**Drosophila melanogaster Pfrx 6-phosphofructo 2-kinase/fructose 2,6-bisphosphatase long form**

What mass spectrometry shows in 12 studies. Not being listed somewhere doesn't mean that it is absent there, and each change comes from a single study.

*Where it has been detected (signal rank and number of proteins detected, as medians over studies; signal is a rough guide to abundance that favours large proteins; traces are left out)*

  head  #730 of 5300 (3 studies, 500 to 840)
  whole body  #1000 of 3100 (3 studies, 880 to 1500)
  larva  #1700 of 5100 (2 studies, 1400 to 2100)
  prepupa  #2000 of 6900 (1 study)
  testis  #2500 of 5700 (1 study)
  S2R+ cells  #2500 of 4200 (1 study)

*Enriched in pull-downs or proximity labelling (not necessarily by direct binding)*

  Golgi Mgat2-TurboID vs lacZ without TurboID [NeutrAvidin pull-downs of biotinylated proteins from fat body of Drosophila melanogaster larvae 6 h after wing imaginal disc ablation]: 5.2x (n=3)
  cytosolic V5-TurboID vs lacZ without TurboID [NeutrAvidin pull-downs of biotinylated proteins from fat body of Drosophila melanogaster larvae 6 h after wing imaginal disc ablation]: 84x (n=3)
  cytosolic V5-TurboID vs lacZ without TurboID [NeutrAvidin pull-downs of biotinylated proteins from fat body of Drosophila melanogaster larvae 0 h after wing imaginal disc ablation]: 26x (n=3)
  cytosolic V5-TurboID vs lacZ without TurboID [NeutrAvidin pull-downs of biotinylated proteins from fat body of non-ablated Drosophila melanogaster larvae, sampled at the 0 h time point]: 140x (n=3)
  Golgi Mgat2-TurboID vs lacZ without TurboID [NeutrAvidin pull-downs of biotinylated proteins from fat body of non-ablated Drosophila melanogaster larvae, sampled at the 6 h time point]: 2x (n=3)
  Sickie co-immunoprecipitation vs mCherry control [co-immunoprecipitates from Drosophila melanogaster tissue]: quantified only in Sickie pull-down (n=3)
  Cmb:GFP with GFP nanobody-TurboID vs flies without Cmb:GFP [streptavidin pull-downs from testes lysates of Drosophila expressing GFP nanobody-TurboID]: 4.1x (n=3)